Metabolites identified across pooled tissues of the wild banana Musa balbisiana

Musa balbisiana is a wild seeded banana and the source of the B genome in many cultivated banana and plantain hybrids. Several of its tissues were pooled and profiled by liquid chromatography–tandem mass spectrometry. Compounds were named by matching their fragment spectra against reference libraries, so this is a short list of library matches rather than a complete inventory.

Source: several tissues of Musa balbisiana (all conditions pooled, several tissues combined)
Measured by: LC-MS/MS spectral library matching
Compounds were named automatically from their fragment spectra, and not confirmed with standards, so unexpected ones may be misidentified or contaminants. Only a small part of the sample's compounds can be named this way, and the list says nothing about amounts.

4-Oxododecanedioic acid
5'-Deoxy-5'-(methylsulfinyl)adenosine
5'-Methylthioadenosine
Choline
FA 18:4;O
Glutamic acid
Histidine
Loliolide
N-Acetyltryptophan
Phenylethanolamine
Phosphocholine

The matches include common primary metabolites such as choline, phosphocholine, glutamic acid and histidine, alongside 5'-methylthioadenosine, a by-product of polyamine and ethylene biosynthesis in plants. Loliolide is a widespread plant compound formed by the breakdown of carotenoids. Each identification rests on a single run, so individual names should be treated as tentative.